## KCNA4, Potassium voltage-gated channel subfamily A member 4 in Homo sapiens

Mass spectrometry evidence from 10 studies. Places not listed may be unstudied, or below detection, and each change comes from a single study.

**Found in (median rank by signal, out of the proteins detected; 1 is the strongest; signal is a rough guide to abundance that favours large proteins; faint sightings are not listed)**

  occipital cortex | no. 780 of 3800 (1 study)
  parietal cortex | no. 1500 of 3700 (1 study)
  cerebellum | no. 1900 of 3900 (1 study)
  temporal lobe | no. 2000 of 3800 (1 study)
  substantia nigra | no. 2700 of 5000 (2 studies, 2600 to 2800)
  prefrontal cortex | no. 3800 of 8500 (1 study)
  cerebral cortex | no. 3600 of 6100 (2 studies, 3400 to 3800)
  temporal cortex | no. 3600 of 5300 (1 study)
  CA1 region of hippocampus | no. 3700 of 5300 (1 study)
  dermal fibroblasts | no. 3800 of 5700 (1 study)
  hippocampus | no. 3700 of 5300 (1 study)
  white matter | no. 4700 of 6900 (1 study)